Title: Mus musculus Fh (Fumarate hydratase, mitochondrial) [P97807] (entries 1 to 283 of 566)

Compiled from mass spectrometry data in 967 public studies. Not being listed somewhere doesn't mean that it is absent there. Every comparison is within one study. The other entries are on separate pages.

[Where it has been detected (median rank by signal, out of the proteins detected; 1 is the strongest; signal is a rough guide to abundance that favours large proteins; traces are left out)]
brown adipose tissue | no. 51 of 4300 (11 studies, middle half 40 to 66)
diaphragm | no. 61 of 6100 (1 study)
intestinal dendritic cells | no. 19 of 580 (1 study)
heart infarct border zone | no. 43 of 2900 (1 study)
right atrium | no. 68 of 5500 (2 studies, 60 to 75)
left atrium | no. 67 of 5300 (2 studies, 53 to 81)
right ventricle | no. 66 of 4800 (4 studies, 50 to 94)
muscle-tendon junction | no. 63 of 3400 (1 study)
left ventricle | no. 78 of 4600 (7 studies, 22 to 100)
heart | no. 70 of 3400 (38 studies, middle half 54 to 97)
heart left ventricle | no. 62 of 2500 (8 studies, middle half 44 to 79)
adipose tissue | no. 110 of 6500 (1 study)
midbrain | no. 95 of 5100 (1 study)
cardiomyocytes | no. 54 of 1600 (4 studies, 34 to 81)
ventral tegmental area | no. 78 of 3200 (1 study)
rectus femoris muscle | no. 73 of 2700 (1 study)
colon epithelium (Mus musculus with Citrobacter rodentium) | no. 110 of 6300 (1 study)
pancreatic islets | no. 130 of 5500 (7 studies, 66 to 260)
Purkinje cells | no. 91 of 2600 (1 study)
muscle | no. 110 of 3500 (3 studies, 83 to 140)
kidney | no. 130 of 5100 (27 studies, middle half 72 to 170)
kidney tubules | no. 140 of 6100 (2 studies, 130 to 150)
skeletal muscle | no. 100 of 3000 (18 studies, middle half 95 to 140)
gastric epithelial cells | no. 130 of 4400 (1 study)
quadriceps muscle | no. 120 of 3100 (3 studies, 100 to 160)
submandibular gland | no. 130 of 3900 (1 study)
stomach | no. 190 of 7700 (3 studies, 160 to 410)
triceps brachii muscle | no. 100 of 2000 (1 study)
colon epithelial cells | no. 160 of 4700 (5 studies, 85 to 1200)
pancreatic beta cells | no. 120 of 2700 (2 studies, 66 to 170)
spermatocytes | no. 200 of 7000 (1 study)
soleus muscle | no. 140 of 3500 (8 studies, middle half 100 to 160)
Hoxb8-FL cells | no. 120 of 2600 (1 study)
N9 microglia | no. 190 of 6300 (1 study)
extensor digitorum longus muscle | no. 140 of 3400 (2 studies, 110 to 170)
hepatoma cells | no. 240 of 8600 (1 study)
prefrontal cortex | no. 190 of 5600 (4 studies, 63 to 210)
mixed forebrain culture | no. 150 of 3300 (1 study)
B cells | no. 210 of 6000 (3 studies, 170 to 360)
thalamus | no. 190 of 5200 (2 studies, 170 to 220)
gastrocnemius muscle | no. 130 of 2300 (8 studies, middle half 98 to 180)
large intestine | no. 230 of 7300 (1 study)
liver | no. 180 of 4500 (97 studies, middle half 130 to 240)
Y1 cells | no. 160 of 3400 (1 study)
intestinal epithelial cells | no. 240 of 7300 (1 study)
sublingual gland | no. 180 of 3900 (1 study)
mini-oocytes | no. 230 of 6000 (1 study)
MH22a cells | no. 230 of 6300 (1 study)
kidney (Mus musculus with Mouse kidney parvovirus) | no. 140 of 2100 (1 study)
small intestine | no. 210 of 5200 (3 studies, 170 to 550)
lung fibroblasts | no. 250 of 7100 (1 study)
spinal cord | no. 170 of 3300 (6 studies, 96 to 340)
cerebral cortex | no. 200 of 4400 (16 studies, middle half 140 to 410)
KP-1 cells | no. 180 of 3600 (1 study)
late 2-cell embryo | no. 220 of 5200 (2 studies, 210 to 240)
frontal cortex | no. 200 of 4200 (3 studies, 140 to 690)
kidney cortex | no. 130 of 1700 (2 studies, 110 to 150)
tibialis anterior muscle | no. 140 of 1900 (4 studies, 85 to 270)
forebrain | no. 220 of 4700 (2 studies, 210 to 230)
LM3 cells | no. 240 of 5800 (1 study)
hippocampal neurons | no. 280 of 7300 (2 studies, 150 to 410)
brain | no. 220 of 4400 (46 studies, middle half 180 to 320)
cecum | no. 210 of 4200 (1 study)
hepatocytes | no. 200 of 3600 (6 studies, 130 to 660)
aortic root | no. 160 of 2400 (1 study)
spleen B cells | no. 260 of 5900 (2 studies, 230 to 290)
hypothalamus | no. 210 of 3900 (9 studies, middle half 170 to 280)
corpus callosum | no. 240 of 5100 (2 studies, 170 to 320)
gonadal adipose tissue | no. 270 of 6400 (1 study)
preosteoclasts | no. 260 of 5600 (1 study)
hematopoietic progenitor cells | no. 280 of 6600 (1 study)
subcutaneous white adipose tissue | no. 270 of 6100 (3 studies, 220 to 860)
neuroblastoma tumor | no. 320 of 8200 (2 studies, 270 to 370)
late 1-cell embryo | no. 260 of 5200 (2 studies)
striatum | no. 250 of 4700 (11 studies, middle half 190 to 370)
intestinal organoids | no. 250 of 4600 (3 studies, 230 to 360)
distal colon | no. 280 of 6000 (1 study)
cultured hippocampal neurons | no. 240 of 4400 (1 study)
cortex | no. 210 of 3400 (4 studies, 200 to 260)
epididymal white adipose tissue | no. 260 of 4800 (5 studies, 120 to 340)
cortical neurons (Mus musculus with West Nile virus) | no. 260 of 4800 (1 study)
small intestine epithelium | no. 240 of 4200 (2 studies, 190 to 300)
PMJ2-R cells | no. 72 of 370 (1 study)
blood basophils | no. 230 of 3700 (1 study)
MII oocytes | no. 270 of 5200 (3 studies, 230 to 270)
proximal colon | no. 290 of 5900 (1 study)
ovary | no. 320 of 6900 (2 studies, 250 to 380)
thoracic aorta | no. 250 of 4400 (2 studies, 34 to 470)
lacrimal gland | no. 150 of 1500 (1 study)
hippocampus | no. 250 of 4100 (47 studies, middle half 210 to 340)
embryo head | no. 340 of 7400 (1 study)
spermatogonia | no. 300 of 5900 (2 studies, 280 to 330)
cortical cultures (Mus musculus with Human alphaherpesvirus 1) | no. 250 of 4100 (1 study)
cortico-hippocampal neurons | no. 240 of 3800 (1 study)
subcutaneous adipose tissue | no. 320 of 6200 (2 studies, 260 to 370)
B16-F10 cells | no. 340 of 7400 (1 study)
spinal cord neural stem cells | no. 290 of 5400 (1 study)
RAW264.7 cells (Mus musculus with Streptococcus suis) | no. 220 of 2800 (1 study)
blood progenitor cells | no. 370 of 8300 (1 study)
cerebellum | no. 250 of 3600 (11 studies, middle half 170 to 420)
IMG microglial cells | no. 370 of 7700 (2 studies)
glomerulus | no. 270 of 4200 (5 studies, 130 to 780)
astrocytes | no. 350 of 6800 (2 studies, 300 to 400)
sperm | no. 280 of 4200 (3 studies, 170 to 360)
nucleus accumbens | no. 180 of 1700 (4 studies, 130 to 240)
primary hepatocytes | no. 300 of 4900 (2 studies, 190 to 400)
intestine | no. 340 of 6000 (4 studies, 210 to 760)
embryonic heart ventricle | no. 98 of 500 (1 study)
cortical cultures | no. 290 of 4200 (1 study)
iKras PDAC cells | no. 320 of 5100 (1 study)
jejunum | no. 310 of 4500 (4 studies, 160 to 330)
hematopoietic stem cells | no. 330 of 5100 (2 studies, 270 to 380)
bone marrow pro/pre-B cells | no. 300 of 4200 (1 study)
Neuro-2a cells | no. 340 of 5200 (4 studies, 300 to 530)
type II pneumocytes | no. 190 of 1600 (1 study)
motor cortex | no. 210 of 2100 (1 study)
Ba/F3 cells | no. 330 of 4900 (3 studies, 320 to 370)
primary myoblasts | no. 340 of 5000 (2 studies, 210 to 460)
reprogrammed hepatocytes | no. 300 of 3800 (1 study)
pancreas | no. 410 of 7000 (3 studies, 270 to 650)
CGR8 cells | no. 380 of 6000 (1 study)
visceral adipose tissue | no. 390 of 6300 (2 studies, 310 to 470)
osteoclasts | no. 290 of 3400 (1 study)
fetal liver HSPCs | no. 300 of 3800 (1 study)
ML-1 cells | no. 410 of 7000 (1 study)
brain endothelial cells | no. 270 of 3100 (7 studies, 150 to 390)
spinal cord macrophages | no. 450 of 8400 (1 study)
ear dermis | no. 220 of 2000 (1 study)
C2C12 cells | no. 400 of 6100 (2 studies, 340 to 450)
neural retina | no. 400 of 6200 (2 studies, 290 to 510)
somites | no. 440 of 7500 (1 study)
somatosensory cortex | no. 81 of 250 (1 study)
olfactory bulb | no. 310 of 3600 (3 studies, 140 to 690)
activated splenocytes | no. 360 of 5000 (1 study)
MutuDC cells | no. 410 of 6400 (1 study)
blastocyst | no. 330 of 4200 (5 studies, 200 to 440)
medial forebrain bundle | no. 200 of 1500 (1 study)
KPK cells | no. 320 of 3700 (1 study)
lung tumor | no. 370 of 5000 (2 studies, 340 to 400)
dorsal root ganglion | no. 470 of 7900 (3 studies, 160 to 530)
gonadal white adipose tissue | no. 170 of 1000 (1 study)
pelvis | no. 410 of 6100 (1 study)
kidney glomerulus | no. 500 of 8800 (1 study)
8-cell embryo | no. 230 of 1900 (4 studies, 180 to 270)
RAW264.7 cells | no. 330 of 3800 (6 studies, 210 to 520)
cardiac outflow tract | no. 430 of 6200 (1 study)
ventral mesencephalon | no. 210 of 1500 (1 study)
forearm bone | no. 430 of 6400 (1 study)
liver sinusoidal endothelial cells | no. 440 of 6500 (1 study)
peritoneal mast cells | no. 370 of 4700 (1 study)
4-cell embryo | no. 230 of 1700 (4 studies, 210 to 280)
primary neurons | no. 390 of 5000 (2 studies, 300 to 470)
flexor digitorum brevis muscle | no. 220 of 1700 (1 study)
medial prefrontal cortex | no. 270 of 2400 (1 study)
pre-B cells | no. 300 of 3000 (2 studies, 230 to 370)
back skin dermis | no. 240 of 1900 (1 study)
hippocampal CA pyramidal cell layer | no. 340 of 3800 (1 study)
activated B cells | no. 490 of 7800 (2 studies, 400 to 570)
pluripotent stem cells | no. 470 of 7000 (1 study)
forebrain excitatory neurons | no. 380 of 4700 (1 study)
cortical neurons | no. 390 of 4900 (9 studies, middle half 280 to 480)
anterior presomitic mesoderm | no. 490 of 7500 (1 study)
gonadal white adipocytes | no. 500 of 7600 (1 study)
dentate gyrus granule cell layer | no. 350 of 3700 (1 study)
Hepa 1-6 cells | no. 510 of 7800 (1 study)
brainstem | no. 340 of 3300 (1 study)
retinal progenitor cells | no. 400 of 4700 (1 study)
NCU10K cells | no. 350 of 3600 (1 study)
gastruloids | no. 420 of 5000 (1 study)
posterior presomitic mesoderm | no. 510 of 7400 (1 study)
abscess interface (Mus musculus with Staphylococcus aureus) | no. 280 of 2200 (1 study)
lymph node fibroblastic reticular cells | no. 310 of 2800 (1 study)
skin fibroblasts | no. 440 of 5400 (1 study)
J774A.1 cells | no. 460 of 5900 (1 study)
Th17 cells | no. 410 of 4600 (2 studies, 390 to 420)
aorta | no. 320 of 2800 (6 studies, 140 to 900)
back skin | no. 360 of 3600 (1 study)
marginal zone B cells | no. 430 of 4900 (1 study)
colon enterocytes | no. 240 of 1500 (1 study)
splenic marginal zone B cells | no. 430 of 4900 (1 study)
embryo | no. 450 of 5400 (2 studies, 320 to 580)
colon | no. 360 of 3400 (11 studies, middle half 310 to 490)
testis | no. 460 of 5500 (8 studies, middle half 380 to 670)
middle cerebral artery | no. 200 of 1100 (1 study)
cortical astrocytes | no. 390 of 3900 (2 studies, 290 to 480)
fibroblasts | no. 500 of 6400 (2 studies, 440 to 560)
circle of Willis | no. 400 of 4000 (1 study)
NSC-34 cells | no. 500 of 6300 (1 study)
2-cell embryo | no. 270 of 1800 (2 studies, 220 to 330)
mesangial cells | no. 380 of 3500 (1 study)
oocytes | no. 290 of 2000 (7 studies, 170 to 390)
spleen | no. 540 of 7000 (10 studies, middle half 430 to 610)
thymus | no. 570 of 7800 (3 studies, 460 to 740)
MIN6 cells | no. 480 of 5600 (2 studies, 390 to 580)
caudate putamen | no. 250 of 1500 (1 study)
BMA3.1A7 cells | no. 480 of 5500 (1 study)
paw skin | no. 540 of 6900 (2 studies, 360 to 710)
colon absorptive progenitor cells | no. 260 of 1600 (1 study)
C2C12 myoblasts | no. 270 of 1700 (1 study)
GT1-7 cells | no. 400 of 3700 (1 study)
full-grown oocytes | no. 370 of 3200 (2 studies, 320 to 420)
hippocampal slice culture | no. 280 of 1800 (1 study)
T-cell blasts | no. 420 of 4100 (1 study)
bone marrow-derived dendritic cells | no. 350 of 2900 (2 studies, 330 to 370)
reticulocytes | no. 300 of 2000 (1 study)
dorsal root ganglion macrophages | no. 280 of 1900 (1 study)
small mesenteric artery | no. 220 of 1100 (1 study)
immortalized macrophages | no. 390 of 3400 (2 studies, 340 to 440)
lineage-negative bone marrow cells | no. 420 of 4000 (1 study)
embryonic stem cells | no. 470 of 4900 (26 studies, middle half 400 to 700)
aortic arch | no. 270 of 1700 (3 studies, 220 to 300)
bEnd.3 cells | no. 490 of 5300 (2 studies, 240 to 730)
preCFU-E bone marrow progenitors | no. 450 of 4400 (1 study)
granulosa cells | no. 390 of 3200 (1 study)
bone marrow | no. 460 of 4400 (4 studies, 320 to 500)
1-cell embryo | no. 310 of 2000 (2 studies, 230 to 380)
γδT17 cells | no. 540 of 6100 (1 study)
bone marrow monocytes | no. 440 of 4100 (1 study)
colon crypt stem cells | no. 280 of 1600 (1 study)
bone marrow-derived dendritic cells (Mus musculus with Murine coronavirus) | no. 350 of 2600 (1 study)
alveolar type 2 cells | no. 430 of 3700 (1 study)
colonic mucus | no. 270 of 1500 (1 study)
glomerular endothelial cells | no. 440 of 4000 (1 study)
Th2 cells | no. 600 of 7200 (2 studies, 340 to 860)
macrophages | no. 520 of 5500 (2 studies, 430 to 620)
lung | no. 510 of 5000 (21 studies, middle half 330 to 750)
ileum | no. 280 of 1600 (3 studies, 250 to 400)
sciatic nerve | no. 530 of 5500 (6 studies, 490 to 1100)
germinal vesicle oocytes | no. 440 of 3800 (2 studies, 360 to 520)
Hoxb8 progenitor cells | no. 500 of 4800 (1 study)
AML cells | no. 550 of 5600 (1 study)
pancreatic epithelial cells | no. 540 of 5400 (1 study)
BV-2 cells | no. 570 of 6000 (5 studies, 240 to 640)
calvaria | no. 500 of 4600 (1 study)
leukemia stem cells | no. 580 of 6100 (2 studies, 420 to 730)
preMegE bone marrow progenitors | no. 490 of 4200 (1 study)
C2C12 myotubes | no. 460 of 3700 (4 studies, 340 to 800)
cortical projection neurons | no. 290 of 1400 (1 study)
cytotoxic T cells | no. 620 of 6600 (5 studies, 440 to 780)
natural killer cells | no. 520 of 4600 (2 studies, 440 to 590)
Hoxb8-derived macrophages | no. 550 of 5100 (2 studies, 540 to 560)
muscle stem cells | no. 590 of 5900 (2 studies, 400 to 780)
pulmonary artery smooth muscle cells | no. 360 of 2200 (1 study)
morula | no. 380 of 2400 (4 studies, 220 to 730)
head | no. 590 of 5800 (1 study)
TtT/GF cells | no. 340 of 2000 (1 study)
neural progenitor cells | no. 530 of 4600 (2 studies, 420 to 640)
mIMCD-3 cells | no. 560 of 5100 (2 studies, 390 to 730)
embryonic cerebral cortex | no. 620 of 6200 (2 studies, 500 to 740)
glomeruli | no. 790 of 9700 (1 study)
colon tuft cells | no. 230 of 830 (1 study)
suprachiasmatic nucleus | no. 310 of 1500 (1 study)
AML12 cells | no. 520 of 4100 (3 studies, 380 to 540)
immortalized bone marrow-derived macrophages | no. 540 of 4400 (5 studies, 430 to 690)
lung adenocarcinoma cells | no. 600 of 5500 (1 study)
inhibitory forebrain neurons | no. 500 of 3800 (1 study)
EpH4 cells | no. 350 of 1800 (1 study)
cochlea | no. 300 of 1300 (1 study)
cerebral microvessels | no. 400 of 2300 (1 study)
liver-recruited macrophages | no. 570 of 4600 (1 study)
T cells | no. 600 of 5100 (4 studies, 270 to 840)
cortical GFP-negative cells | no. 530 of 3900 (2 studies, 510 to 540)
colon secretory progenitor cells | no. 280 of 1100 (1 study)
neural stem cells | no. 510 of 3600 (4 studies, 220 to 850)
cancer-associated fibroblasts | no. 630 of 5500 (1 study)
microglia | no. 640 of 5600 (10 studies, middle half 560 to 860)
spinal cord stem cell cultures | no. 600 of 4900 (1 study)
retina | no. 470 of 3000 (16 studies, middle half 340 to 520)
ileum (Mus musculus with Schistosoma mansoni) | no. 280 of 1100 (1 study)
MEF cells | no. 620 of 5100 (1 study)
femur | no. 520 of 3700 (2 studies, 470 to 580)
NIH-3T3 cells | no. 560 of 4300 (9 studies, middle half 540 to 740)
skeletal muscle fibers | no. 350 of 1700 (2 studies, 61 to 640)
metaphase II oocytes | no. 350 of 1600 (1 study)
dentate gyrus | no. 540 of 3800 (2 studies, 180 to 900)
peritoneal exudate cells | no. 620 of 4700 (1 study)
round spermatids | no. 700 of 6100 (2 studies, 590 to 820)
CD8+ T cells | no. 730 of 6500 (15 studies, middle half 560 to 880)
superior mesenteric artery | no. 450 of 2400 (1 study)
kidney abscess (Mus musculus with Staphylococcus aureus) | no. 420 of 2100 (1 study)
CD4+ T cells | no. 710 of 6100 (9 studies, middle half 590 to 870)
lymph node T cells | no. 760 of 7000 (1 study)
liver endothelial cells | no. 600 of 4100 (1 study)